XP_017270685.1 (transketolase-like), Kryptolebias marmoratus

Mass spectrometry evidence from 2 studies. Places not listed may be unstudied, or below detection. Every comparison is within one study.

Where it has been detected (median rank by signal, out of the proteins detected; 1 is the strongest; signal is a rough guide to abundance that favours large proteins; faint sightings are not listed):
  liver: #88 of 800 (1 study)
  gonad: #73 of 370 (1 study)
  brain: #120 of 810 (1 study)
  forebrain: #200 of 1200 (1 study)